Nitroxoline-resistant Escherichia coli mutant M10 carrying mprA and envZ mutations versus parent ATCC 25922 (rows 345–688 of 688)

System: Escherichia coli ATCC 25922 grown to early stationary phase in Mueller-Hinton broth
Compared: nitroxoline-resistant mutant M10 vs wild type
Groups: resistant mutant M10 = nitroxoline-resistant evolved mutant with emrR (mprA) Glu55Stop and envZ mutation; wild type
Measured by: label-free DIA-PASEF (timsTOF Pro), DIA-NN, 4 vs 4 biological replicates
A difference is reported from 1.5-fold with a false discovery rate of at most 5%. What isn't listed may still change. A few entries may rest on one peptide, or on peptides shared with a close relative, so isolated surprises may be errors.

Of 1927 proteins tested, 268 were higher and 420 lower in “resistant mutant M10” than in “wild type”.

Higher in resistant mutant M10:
gene	protein_name	factor	same_direction_in	q
rsmI	Ribosomal RNA small subunit methyltransferase I	1.8×	4/4	0.0008
era	GTPase Era	1.8×	4/4	0.0003
rlmE	Ribosomal RNA large subunit methyltransferase E	1.8×	4/4	0.002
nanR	HTH-type transcriptional repressor NanR	1.8×	4/4	0.001
nth	Endonuclease III	1.8×	4/4	0.02
ygiC	Putative acid--amine ligase YgiC	1.8×	4/4	2e-05
erpA	Iron-sulfur cluster insertion protein ErpA	1.8×	4/4	2e-05
rnpA	Ribonuclease P protein component	1.8×	4/4	0.0005
rph	Truncated inactive ribonuclease PH	1.8×	4/4	3e-05
purR	HTH-type transcriptional repressor PurR	1.8×	4/4	8e-05
ompX	Outer membrane protein X	1.8×	4/4	0.0003
tcyN	L-cystine transport system ATP-binding protein TcyN	1.8×	4/4	0.006
elyC	Envelope biogenesis factor ElyC	1.8×	4/4	0.01
apt	Adenine phosphoribosyltransferase	1.8×	4/4	0.0007
zapG	Z-ring associated protein G	1.8×	4/4	0.0005
diaA	DnaA initiator-associating protein DiaA	1.8×	4/4	0.009
rlmH	Ribosomal RNA large subunit methyltransferase H	1.8×	4/4	0.004
rluC	Ribosomal large subunit pseudouridine synthase C	1.8×	4/4	7e-05
tmk	Thymidylate kinase	1.8×	4/4	0.02
plsC	1-acyl-sn-glycerol-3-phosphate acyltransferase	1.8×	3/3	0.03
panE	2-dehydropantoate 2-reductase	1.8×	4/4	0.003
cca	Multifunctional CCA protein	1.8×	4/4	0.02
relA	GTP pyrophosphokinase	1.8×	4/4	6e-05
yigB	5-amino-6-(5-phospho-D-ribitylamino)uracil phosphatase YigB	1.7×	4/4	0.001
hypD	Hydrogenase maturation factor HypD	1.7×	4/4	0.005
trmD	tRNA (guanine-N(1)-)-methyltransferase	1.7×	4/4	0.0005
tdcD	Propionate kinase	1.7×	4/4	0.008
mltG	Endolytic murein transglycosylase	1.7×	4/4	0.009
panZ	PanD regulatory factor	1.7×	4/4	0.03
rsmE	Ribosomal RNA small subunit methyltransferase E	1.7×	4/4	0.002
yggX	Probable Fe(2+)-trafficking protein	1.7×	4/4	0.002
rsmA	Ribosomal RNA small subunit methyltransferase A	1.7×	4/4	1e-05
dut	Deoxyuridine 5'-triphosphate nucleotidohydrolase	1.7×	4/4	0.004
tcdA	tRNA threonylcarbamoyladenosine dehydratase	1.7×	4/4	0.005
coaD	Phosphopantetheine adenylyltransferase	1.7×	4/4	0.001
murA	UDP-N-acetylglucosamine 1-carboxyvinyltransferase	1.7×	4/4	0.0001
creA	Protein CreA	1.7×	4/4	0.005
alr	Alanine racemase, biosynthetic	1.7×	4/4	0.001
yaiI	UPF0178 protein YaiI	1.7×	4/4	0.009
nuoA	NADH-quinone oxidoreductase subunit A	1.7×	4/4	0.0002
smpB	SsrA-binding protein	1.7×	4/4	0.0002
nudJ	Phosphatase NudJ	1.7×	4/4	0.01
gudD	Glucarate dehydratase	1.7×	4/4	7e-05
ftsB	Cell division protein FtsB	1.7×	4/4	0.05
cfa	Cyclopropane-fatty-acyl-phospholipid synthase	1.7×	4/4	0.003
xerD	Tyrosine recombinase XerD	1.7×	4/4	0.006
purE	N5-carboxyaminoimidazole ribonucleotide mutase	1.7×	4/4	0.0003
rnc	Ribonuclease 3	1.7×	4/4	3e-05
ydfZ	Putative selenoprotein YdfZ	1.7×	4/4	5e-05
nuoB	NADH-quinone oxidoreductase subunit B	1.7×	4/4	0.0002
tgt	Queuine tRNA-ribosyltransferase	1.7×	4/4	0.0001
ybdG	Mechanosensing system component YbdG	1.6×	4/4	0.0004
kdpD	Sensor protein KdpD	1.6×	4/4	0.0008
ispG	4-hydroxy-3-methylbut-2-en-1-yl diphosphate synthase (flavodoxin)	1.6×	4/4	3e-05
lptA	Lipopolysaccharide export system protein LptA	1.6×	4/4	0.04
ptrA	Protease 3	1.6×	4/4	0.0002
dnaA	Chromosomal replication initiator protein DnaA	1.6×	4/4	0.0005
murD	UDP-N-acetylmuramoylalanine--D-glutamate ligase	1.6×	4/4	0.0002
ccmE	Cytochrome c-type biogenesis protein CcmE	1.6×	4/4	0.02
hybD	Hydrogenase 2 maturation protease	1.6×	4/4	0.01
yhgF	Protein YhgF	1.6×	4/4	0.0001
msbA	ATP-dependent lipid A-core flippase	1.6×	4/4	6e-05
mioC	Protein MioC	1.6×	4/4	0.02
yciK	Uncharacterized oxidoreductase YciK	1.6×	4/4	0.0004
ydcL	Uncharacterized lipoprotein YdcL	1.6×	4/4	0.03
ybcJ	Putative RNA-binding protein YbcJ	1.6×	4/4	0.001
yggU	UPF0235 protein YggU	1.6×	4/4	0.04
dksA	RNA polymerase-binding transcription factor DksA	1.6×	4/4	0.0003
bipA	Large ribosomal subunit assembly factor BipA	1.6×	4/4	0.0001
gmk	Guanylate kinase	1.6×	4/4	0.001
hslO	33 kDa chaperonin	1.6×	4/4	0.0002
tcyP	L-cystine transporter TcyP	1.6×	4/4	0.0005
proY	Proline-specific permease ProY	1.6×	4/4	0.02
bioD2	ATP-dependent dethiobiotin synthetase BioD 2	1.6×	4/4	0.0002
mdoG	Glucans biosynthesis protein G	1.6×	4/4	0.02
nlpI	Lipoprotein NlpI	1.6×	4/4	0.0007
rlmI	Ribosomal RNA large subunit methyltransferase I	1.6×	4/4	0.001
ddlB	D-alanine--D-alanine ligase B	1.6×	4/4	0.009
ychJ	UPF0225 protein YchJ	1.6×	4/4	0.03
mutS	DNA mismatch repair protein MutS	1.6×	4/4	0.001
hypB	Hydrogenase maturation factor HypB	1.6×	4/4	0.0003
sspB	Stringent starvation protein B	1.6×	4/4	0.02
mlaA	Intermembrane phospholipid transport system lipoprotein MlaA	1.6×	4/4	0.002
ispH	4-hydroxy-3-methylbut-2-enyl diphosphate reductase	1.6×	4/4	0.0004
yfcL	Uncharacterized protein YfcL	1.6×	4/4	0.0008
hybC	Hydrogenase-2 large chain	1.6×	4/4	0.0004
letB	Lipophilic envelope-spanning tunnel protein B	1.6×	4/4	0.03
mnmA	tRNA-specific 2-thiouridylase MnmA	1.6×	4/4	0.0008
fhlA	Formate hydrogenlyase transcriptional activator FhlA	1.5×	4/4	0.04
murE	UDP-N-acetylmuramoyl-L-alanyl-D-glutamate--2,6-diaminopimelate ligase	1.5×	4/4	0.003
yafJ	Putative glutamine amidotransferase YafJ	1.5×	4/4	0.007
ptsG	PTS system glucose-specific EIICB component	1.5×	4/4	0.004
slmA	Nucleoid occlusion factor SlmA	1.5×	4/4	0.04
zipA	Cell division protein ZipA	1.5×	4/4	0.02
dacB	D-alanyl-D-alanine carboxypeptidase DacB	1.5×	4/4	0.02
ptsN	Nitrogen regulatory protein	1.5×	4/4	0.009
rsmH	Ribosomal RNA small subunit methyltransferase H	1.5×	4/4	0.005
purF	Amidophosphoribosyltransferase	1.5×	4/4	0.002
yccF	Inner membrane protein YccF	1.5×	4/4	0.008
btuR	Corrinoid adenosyltransferase	1.5×	4/4	0.006
rluD	Ribosomal large subunit pseudouridine synthase D	1.5×	4/4	0.001
uvrD	DNA helicase II	1.5×	4/4	0.007
ybfE	Uncharacterized protein YbfE	1.5×	4/4	0.01
rbfA	30S ribosome-binding factor	1.5×	4/4	0.009
murG	UDP-N-acetylglucosamine--N-acetylmuramyl-(pentapeptide) pyrophosphoryl-undecaprenol N-acetylglucosamine transferase	1.5×	4/4	0.0002
rsuA	Ribosomal small subunit pseudouridine synthase A	1.5×	4/4	0.003
cysI	Sulfite reductase [NADPH] hemoprotein beta-component	1.5×	4/4	0.0006
radA	DNA repair protein RadA	1.5×	4/4	0.003
hybO	Hydrogenase-2 small chain	1.5×	4/4	0.001
cmk	Cytidylate kinase	1.5×	4/4	0.003
nuoF	NADH-quinone oxidoreductase subunit F	1.5×	4/4	0.0001

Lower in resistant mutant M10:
gene	protein_name	factor	same_direction_in	q
chbA	PTS system N,N'-diacetylchitobiose-specific EIIA component	2.5×	4/4	2e-06
glpK	Glycerol kinase	2.5×	4/4	3e-06
psuG	Pseudouridine-5'-phosphate glycosidase	2.5×	4/4	0.02
cydA	Cytochrome bd-I ubiquinol oxidase subunit 1	2.5×	4/4	1e-07
argD	Acetylornithine/succinyldiaminopimelate aminotransferase	2.5×	2/2	0.002
asnB	Asparagine synthetase B [glutamine-hydrolyzing]	2.5×	4/4	9e-07
hisB	Histidine biosynthesis bifunctional protein HisB	2.5×	4/4	3e-05
aspA	Aspartate ammonia-lyase	2.5×	4/4	3e-08
alsB	D-allose-binding periplasmic protein	2.5×	2/2	0.04
gdhA	NADP-specific glutamate dehydrogenase	2.4×	4/4	5e-05
pflB	Formate acetyltransferase 1	2.4×	4/4	2e-07
nagB	Glucosamine-6-phosphate deaminase	2.4×	4/4	0.001
btsT	Pyruvate/proton symporter BtsT	2.4×	4/4	3e-06
ydhF	Oxidoreductase YdhF	2.4×	4/4	6e-05
gapA	Glyceraldehyde-3-phosphate dehydrogenase A	2.4×	4/4	3e-08
fecB	Fe(3+) dicitrate-binding periplasmic protein FecB	2.4×	3/3	0.007
dld	Quinone-dependent D-lactate dehydrogenase	2.4×	4/4	9e-06
yjhP	Uncharacterized protein YjhP	2.4×	4/4	0.0004
lacZ	Beta-galactosidase	2.4×	4/4	1e-07
efeO	Iron uptake system component EfeO	2.3×	4/4	5e-06
yjgR	Uncharacterized protein YjgR	2.3×	4/4	0.0004
modA	Molybdate-binding protein ModA	2.3×	3/3	2e-05
ygjR	Uncharacterized oxidoreductase YgjR	2.3×	4/4	0.0002
sucA	2-oxoglutarate dehydrogenase E1 component	2.3×	4/4	4e-07
bcsE	Cyclic di-GMP binding protein BcsE	2.3×	3/3	0.01
yqhD	NADPH-dependent aldehyde reductase YqhD	2.3×	4/4	2e-06
ucpA	Oxidoreductase UcpA	2.3×	4/4	2e-05
groEL	Chaperonin GroEL	2.3×	4/4	8e-08
ldhA	D-lactate dehydrogenase	2.3×	4/4	1e-05
pfkB	ATP-dependent 6-phosphofructokinase isozyme 2	2.3×	4/4	1e-05
copA	Copper-exporting P-type ATPase	2.3×	4/4	0.0007
acnA	Aconitate hydratase A	2.3×	4/4	0.0002
pepE	Peptidase E	2.3×	4/4	9e-07
slyA	Transcriptional regulator SlyA	2.3×	4/4	0.001
qorB	Quinone oxidoreductase 2	2.3×	3/3	0.007
galT	Galactose-1-phosphate uridylyltransferase	2.2×	4/4	2e-06
ydjA	Putative NAD(P)H nitroreductase YdjA	2.2×	4/4	8e-05
entC	Isochorismate synthase EntC	2.2×	4/4	2e-06
uxuB	D-mannonate oxidoreductase	2.2×	4/4	0.0007
xylA	Xylose isomerase	2.2×	2/2	0.005
ushA	Protein UshA	2.2×	4/4	3e-05
cyoB	Cytochrome bo(3) ubiquinol oxidase subunit 1	2.2×	4/4	0.0005
yhhJ	Inner membrane transport permease YhhJ	2.2×	3/3	0.04
elaB	Protein ElaB	2.2×	3/3	0.03
ybhS	Probable multidrug ABC transporter permease YbhS	2.2×	2/2	0.03
gnd	6-phosphogluconate dehydrogenase, decarboxylating	2.2×	4/4	4e-07
mgsA	Methylglyoxal synthase	2.2×	4/4	4e-06
ydiJ	D-2-hydroxyglutarate dehydrogenase	2.2×	4/4	4e-06
sodB	Superoxide dismutase [Fe]	2.2×	4/4	3e-05
ppc	Phosphoenolpyruvate carboxylase	2.2×	4/4	6e-06
glyA	Serine hydroxymethyltransferase	2.2×	4/4	2e-07
hisI	Histidine biosynthesis bifunctional protein HisIE	2.2×	4/4	0.007
hycI	Hydrogenase 3 maturation protease	2.2×	3/3	0.04
ecpC	Probable outer membrane usher protein EcpC	2.2×	4/4	3e-05
lrp	Leucine-responsive regulatory protein	2.2×	4/4	2e-06
dsdA	D-serine dehydratase	2.2×	4/4	0.0003
ydfG	NADP-dependent 3-hydroxy acid dehydrogenase YdfG	2.1×	4/4	2e-06
ybgI	GTP cyclohydrolase 1 type 2 homolog	2.1×	3/3	0.01
manA	Mannose-6-phosphate isomerase	2.1×	4/4	0.005
pykF	Pyruvate kinase I	2.1×	4/4	5e-07
aceF	Dihydrolipoyllysine-residue acetyltransferase component of pyruvate dehydrogenase complex	2.1×	4/4	2e-07
cbl	HTH-type transcriptional regulator cbl	2.1×	2/2	0.03
udp	Uridine phosphorylase	2.1×	4/4	3e-06
pgl	6-phosphogluconolactonase	2.1×	4/4	9e-05
maeA	NAD-dependent malic enzyme	2.1×	4/4	9e-06
uacR	Putative uric acid sigma-54-dependent transcriptional regulator UacR	2.1×	3/3	0.02
smf	Protein Smf	2.1×	2/2	0.04
ndk	Nucleoside diphosphate kinase	2.1×	4/4	7e-06
fepC	Ferric enterobactin transport ATP-binding protein FepC	2.1×	3/3	0.005
glk	Glucokinase	2.1×	4/4	6e-05
azoR	FMN-dependent NADH:quinone oxidoreductase	2.1×	4/4	2e-06
fumB	Fumarate hydratase class I, anaerobic	2.1×	4/4	3e-05
argG	Argininosuccinate synthase	2.1×	4/4	2e-05
asnA	Aspartate--ammonia ligase	2.1×	4/4	8e-05
mtlA	PTS system mannitol-specific EIICBA component	2.1×	4/4	0.002
ychN	Protein YchN	2.1×	3/3	0.01
dcuB	Anaerobic C4-dicarboxylate transporter DcuB	2×	4/4	0.001
tcyJ	L-cystine-binding protein TcyJ	2×	4/4	6e-05
atpB	ATP synthase subunit a	2×	4/4	0.006
phoP	Transcriptional regulatory protein PhoP	2×	4/4	9e-05
pta	Phosphate acetyltransferase	2×	4/4	1e-07
dps	DNA protection during starvation protein	2×	4/4	9e-07
nrdA	Ribonucleoside-diphosphate reductase 1 subunit alpha	2×	4/4	8e-07
yeeN	Probable transcriptional regulatory protein YeeN	2×	4/4	6e-05
ghrB	Glyoxylate/hydroxypyruvate reductase B	2×	4/4	6e-07
crl	Sigma factor-binding protein Crl	2×	4/4	0.006
acnB	Aconitate hydratase B	2×	4/4	9e-07
yceI	Protein YceI	2×	4/4	0.01
purC	Phosphoribosylaminoimidazole-succinocarboxamide synthase	2×	4/4	8e-07
mak	Fructokinase	2×	3/3	0.007
galE	UDP-glucose 4-epimerase	2×	4/4	9e-07
purA	Adenylosuccinate synthetase	2×	4/4	9e-07
lpdA	Dihydrolipoyl dehydrogenase	2×	4/4	4e-05
ppsA	Phosphoenolpyruvate synthase	2×	4/4	1e-06
galK	Galactokinase	2×	4/4	1e-06
znuA	High-affinity zinc uptake system protein ZnuA	2×	4/4	0.002
yghU	Disulfide-bond oxidoreductase YghU	2×	4/4	0.02
yfcH	Epimerase family protein YfcH	2×	3/3	0.003
ahpC	Alkyl hydroperoxide reductase C	1.9×	4/4	5e-07
tpx	Thiol peroxidase	1.9×	4/4	0.0006
atoC	Regulatory protein AtoC	1.9×	4/4	0.0009
dacC	D-alanyl-D-alanine carboxypeptidase DacC	1.9×	4/4	0.004
nrdD	Anaerobic ribonucleoside-triphosphate reductase	1.9×	4/4	2e-06
tdcC	Threonine/serine transporter TdcC	1.9×	4/4	7e-05
yobB	Uncharacterized protein YobB	1.9×	3/3	0.02
amn	AMP nucleosidase	1.9×	4/4	5e-05
glnH	Glutamine-binding periplasmic protein	1.9×	4/4	1e-06
efeB	Deferrochelatase	1.9×	4/4	0.009
ltaE	Low specificity L-threonine aldolase	1.9×	4/4	0.0002
ydgA	Protein YdgA	1.9×	4/4	0.0002
ilvD	Dihydroxy-acid dehydratase	1.9×	4/4	0.001
serC	Phosphoserine aminotransferase	1.9×	4/4	3e-05
iadA	Isoaspartyl dipeptidase	1.9×	4/4	2e-05
yihX	Alpha-D-glucose 1-phosphate phosphatase YihX	1.9×	3/3	0.005
ilvA	L-threonine dehydratase biosynthetic IlvA	1.9×	3/3	0.01
treC	Trehalose-6-phosphate hydrolase	1.9×	4/4	0.008
selD	Selenide, water dikinase	1.9×	4/4	1e-06
aceE	Pyruvate dehydrogenase E1 component	1.9×	4/4	1e-06
eco	Ecotin	1.9×	4/4	4e-06
fbaA	Fructose-bisphosphate aldolase class 2	1.9×	4/4	1e-05
mglB	D-galactose/methyl-galactoside binding periplasmic protein MglB	1.9×	4/4	0.0002
hisA	1-(5-phosphoribosyl)-5-[(5-phosphoribosylamino)methylideneamino] imidazole-4-carboxamide isomerase	1.9×	4/4	0.0003
garD	Galactarate dehydratase (L-threo-forming)	1.9×	4/4	0.03
caiF	Transcriptional activatory protein CaiF	1.9×	4/4	7e-05
glgC	Glucose-1-phosphate adenylyltransferase	1.9×	4/4	4e-06
hsdR	Type I restriction enzyme EcoKI endonuclease subunit	1.9×	4/4	0.0002
tdh	L-threonine 3-dehydrogenase	1.9×	4/4	8e-05
galM	Aldose 1-epimerase	1.9×	4/4	3e-06
feoB	Fe(2+) transporter FeoB	1.8×	4/4	0.0006
uspD	Universal stress protein D	1.8×	4/4	0.02
manB	Phosphomannomutase	1.8×	4/4	2e-06
nemA	N-ethylmaleimide reductase	1.8×	4/4	0.0003
lysC	Lysine-sensitive aspartokinase 3	1.8×	4/4	0.0006
thiC	Phosphomethylpyrimidine synthase	1.8×	4/4	0.0001
acuI	Probable acrylyl-CoA reductase AcuI	1.8×	4/4	0.0009
yafD	UPF0294 protein YafD	1.8×	4/4	0.03
serA	D-3-phosphoglycerate dehydrogenase	1.8×	4/4	0.0002
garL	5-keto-4-deoxy-D-glucarate aldolase	1.8×	4/4	0.0002
yfbU	UPF0304 protein YfbU	1.8×	4/4	1e-06
ybfF	Esterase YbfF	1.8×	4/4	0.008
nanE	Putative N-acetylmannosamine-6-phosphate 2-epimerase	1.8×	3/3	0.0005
pheA	Bifunctional chorismate mutase/prephenate dehydratase	1.8×	4/4	0.0009
pepN	Aminopeptidase N	1.8×	4/4	1e-05
yqjH	NADPH-dependent ferric-chelate reductase	1.8×	4/4	0.0003
rsd	Regulator of sigma D	1.8×	4/4	0.02
ykgG	Uncharacterized protein YkgG	1.8×	4/4	0.0005
ulaD	3-keto-L-gulonate-6-phosphate decarboxylase UlaD	1.8×	4/4	0.002
osmE	Osmotically-inducible putative lipoprotein OsmE	1.8×	4/4	0.001
patZ	Peptidyl-lysine N-acetyltransferase PatZ	1.8×	3/3	0.008
eno	Enolase	1.8×	4/4	2e-06
uspE	Universal stress protein E	1.8×	4/4	7e-05
pgk	Phosphoglycerate kinase	1.8×	4/4	0.0003
prlC	Oligopeptidase A	1.8×	4/4	0.0002
dcp	Dipeptidyl carboxypeptidase	1.8×	4/4	0.0007
nanK	N-acetylmannosamine kinase	1.7×	3/3	0.04
fdoG	Formate dehydrogenase-O major subunit	1.7×	4/4	0.0002
yeaO	Uncharacterized protein YeaO	1.7×	4/4	0.006
oppF	Oligopeptide transport ATP-binding protein OppF	1.7×	4/4	0.001
glgA	Glycogen synthase	1.7×	4/4	0.0005
rspA	Starvation-sensing protein RspA	1.7×	4/4	0.02
speE	Polyamine aminopropyltransferase	1.7×	4/4	0.0006
tpiA	Triosephosphate isomerase	1.7×	4/4	1e-05
hdfR	HTH-type transcriptional regulator HdfR	1.7×	3/3	0.02
htpG	Chaperone protein HtpG	1.7×	4/4	4e-06
ybiB	Uncharacterized protein YbiB	1.7×	4/4	2e-05
lpp	Major outer membrane lipoprotein Lpp	1.7×	4/4	3e-06
ung	Uracil-DNA glycosylase	1.7×	4/4	0.003
deoA	Thymidine phosphorylase	1.7×	4/4	0.03
gstA	Glutathione S-transferase GstA	1.7×	4/4	0.002
cspD	Cold shock-like protein CspD	1.7×	4/4	0.003
clpB	Chaperone protein ClpB	1.7×	4/4	1e-05
sthA	Soluble pyridine nucleotide transhydrogenase	1.7×	4/4	0.0001
glnK	Nitrogen regulatory protein GlnK	1.7×	3/3	0.04
fadD	Long-chain-fatty-acid--CoA ligase	1.7×	3/3	0.04
lacY	Lactose permease	1.7×	4/4	0.004
galS	HTH-type transcriptional regulator GalS	1.7×	4/4	0.0001
kbl	2-amino-3-ketobutyrate coenzyme A ligase	1.7×	4/4	4e-06
ydcF	Protein YdcF	1.7×	3/3	0.02
yciI	Protein YciI	1.7×	4/4	0.01
araC	Arabinose operon regulatory protein	1.7×	3/3	0.04
feoA	Fe(2+) transport protein A	1.7×	4/4	0.002
cspC	Cold shock-like protein CspC	1.7×	4/4	0.02
pepT	Peptidase T	1.7×	4/4	2e-05
panB	3-methyl-2-oxobutanoate hydroxymethyltransferase	1.7×	4/4	0.003
purN	Phosphoribosylglycinamide formyltransferase	1.7×	3/3	0.04
ribC	Riboflavin synthase	1.7×	4/4	2e-05
uxaA	Altronate dehydratase	1.7×	4/4	0.002
potD	Spermidine/putrescine-binding periplasmic protein	1.7×	4/4	0.006
fhuA	Ferrichrome outer membrane transporter/phage receptor	1.7×	4/4	0.01
polA	DNA polymerase I	1.6×	4/4	0.0004
pepD	Cytosol non-specific dipeptidase	1.6×	4/4	0.0006
uspA	Universal stress protein A	1.6×	4/4	5e-06
glcC	Glc operon transcriptional activator	1.6×	4/4	0.006
metH	Methionine synthase	1.6×	4/4	0.0006
sdhA	Succinate dehydrogenase flavoprotein subunit	1.6×	4/4	3e-06
cyoA	Cytochrome bo(3) ubiquinol oxidase subunit 2	1.6×	4/4	0.006
mlc	DNA-binding transcriptional repressor Mlc	1.6×	3/3	0.04
glgP	Glycogen phosphorylase	1.6×	4/4	0.002
pykA	Pyruvate kinase II	1.6×	4/4	7e-06
pepQ	Xaa-Pro dipeptidase	1.6×	4/4	0.0005
eda	KHG/KDPG aldolase	1.6×	4/4	0.0006
ydgH	Protein YdgH	1.6×	4/4	1e-05
ybbJ	Inner membrane protein YbbJ	1.6×	3/3	0.05
ilvE	Branched-chain-amino-acid aminotransferase	1.6×	4/4	0.0009
trxC	Thioredoxin 2	1.6×	4/4	0.03
yggM	Uncharacterized protein YggM	1.6×	4/4	0.0002
glnA	Glutamine synthetase	1.6×	4/4	3e-05
purD	Phosphoribosylamine--glycine ligase	1.6×	4/4	0.001
ygiM	Uncharacterized protein YgiM	1.6×	4/4	0.003
bcsB	Cyclic di-GMP-binding protein	1.6×	4/4	0.0003
fetA	Probable iron export ATP-binding protein FetA	1.6×	4/4	0.03
cysM	Cysteine synthase B	1.6×	4/4	0.01
fucU	L-fucose mutarotase	1.6×	4/4	0.003
yfhM	Alpha-2-macroglobulin	1.6×	4/4	0.01
sdhB	Succinate dehydrogenase iron-sulfur subunit	1.6×	4/4	0.0002
sodA	Superoxide dismutase [Mn]	1.6×	4/4	0.0003
fumC	Fumarate hydratase class II	1.6×	4/4	0.007
panC	Pantothenate synthetase	1.5×	4/4	3e-05
groES	Co-chaperonin GroES	1.5×	4/4	2e-05
frdC	Fumarate reductase subunit C	1.5×	4/4	0.001
yaaA	DNA-binding and peroxide stress resistance protein YaaA	1.5×	4/4	0.001
ubiD	3-octaprenyl-4-hydroxybenzoate carboxy-lyase	1.5×	4/4	0.03
atpC	ATP synthase epsilon chain	1.5×	4/4	0.005
guaC	GMP reductase	1.5×	4/4	0.002
yjfP	Esterase YjfP	1.5×	4/4	0.02
yqjD	Uncharacterized protein YqjD	1.5×	4/4	0.005
aroD	3-dehydroquinate dehydratase	1.5×	4/4	0.002
pheT	Phenylalanine--tRNA ligase beta subunit	1.5×	4/4	2e-05
chrR	Quinone reductase	1.5×	4/4	0.004
dkgA	Methylglyoxal reductase DkgA	1.5×	4/4	0.003
xdhA	Putative xanthine dehydrogenase molybdenum-binding subunit XdhA	1.5×	4/4	0.03
ytfJ	Uncharacterized protein YtfJ	1.5×	4/4	0.03
qmcA	Protein QmcA	1.5×	3/3	0.04